== Oryza sativa Os10g0346600 protein (LOC_Os10g20630) ==

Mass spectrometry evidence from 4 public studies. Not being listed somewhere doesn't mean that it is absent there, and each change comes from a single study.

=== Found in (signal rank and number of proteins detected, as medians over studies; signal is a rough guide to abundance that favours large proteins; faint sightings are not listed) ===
  leaf (Oryza sativa with Magnaporthe oryzae) | no. 640 of 2300 (1 study)
  leaf | no. 1700 of 6200 (3 studies, 1200 to 5800)
  shoot | no. 1700 of 4300 (1 study)
  shoot (Oryza sativa with Rhizoctonia solani) | no. 1800 of 4300 (1 study)

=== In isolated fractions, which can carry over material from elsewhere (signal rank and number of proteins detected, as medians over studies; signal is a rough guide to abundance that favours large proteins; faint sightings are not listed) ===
  shoot, extracellular vesicles (Oryza sativa with Rhizoctonia solani) | no. 610 of 3300 (1 study)
  shoot, extracellular vesicles | no. 770 of 3900 (1 study)